== yhfF, Uncharacterized protein YhfF, Bacillus subtilis ==

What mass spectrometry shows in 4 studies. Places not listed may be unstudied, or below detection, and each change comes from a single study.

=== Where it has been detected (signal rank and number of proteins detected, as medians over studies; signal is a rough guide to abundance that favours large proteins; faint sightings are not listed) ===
cultured cells: rank 640 of 1500 (2 studies, 560 to 710)
pellicle biofilm: rank 1200 of 2500 (1 study)

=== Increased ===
Bacillus subtilis PY79 wild-type cells; 3% ethanol (60 min) vs untreated: 15-fold (n=3)
Bacillus subtilis PY79 cells with clean deletion of rsbRA-rsbS and all other stressosome components; 3% ethanol (60 min) vs untreated, in stressosome deletion strain: 19-fold (n=3)
Bacillus subtilis PY79 cells with stop codons in rsbRA and rsbS and deletion of other stressosome components; 3% ethanol (60 min) vs untreated, in rsbRA/rsbS stop-codon strain: 19-fold (n=3)
pellicle biofilm of Bacillus subtilis NCIB 3610; 20 h vs 8 h of biofilm growth: 2-fold (n=3)
pellicle biofilm of Bacillus subtilis NCIB 3610; 32 h vs 8 h of biofilm growth: 1.9-fold (n=3)